== add-2, Adducin-related protein 2, Caenorhabditis elegans [Q20952] ==

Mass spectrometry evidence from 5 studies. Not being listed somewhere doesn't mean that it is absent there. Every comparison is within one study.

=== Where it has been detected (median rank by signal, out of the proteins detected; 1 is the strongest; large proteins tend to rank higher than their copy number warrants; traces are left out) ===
  dauer larva: no. 1300 of 3100 (1 study)
  whole body: no. 3000 of 4900 (2 studies, 3000 to 3100)
  L4 larva: no. 3700 of 6000 (1 study)
  whole organism: no. 3500 of 5300 (1 study)

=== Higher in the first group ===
  whole adult C. elegans worms; daf-2(e1370) vs wild type, both at day 15 of adulthood: 8.9× (n=4)